sad-I (NAD+-dependent succinate semialdehyde dehydrogenase), Pseudomonas putida

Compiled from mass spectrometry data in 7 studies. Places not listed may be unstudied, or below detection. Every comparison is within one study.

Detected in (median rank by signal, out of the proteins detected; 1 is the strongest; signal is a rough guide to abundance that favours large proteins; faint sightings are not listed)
  cultured cells: rank 1100 of 2100 (7 studies, 890 to 1500)

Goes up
  CRISPRi PP_0368+PP_0751+PP_0812 vs control strain, in Pseudomonas putida KT2440 CRISPRi strains engineered for isoprenol production: 1.6× (n=3)
  CRISPRi PP_0812+PP_0813+PP_1317 vs control strain, in Pseudomonas putida KT2440 CRISPRi strains engineered for isoprenol production: 1.6× (n=3)
  CRISPRi PP_0812+PP_0813 vs control strain, in Pseudomonas putida KT2440 CRISPRi strains engineered for isoprenol production: 1.7× (n=3)

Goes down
  50 uM PQQ vs DMSO, start-phase culture, in Pseudomonas putida KT2440 cells: 2× (n=4)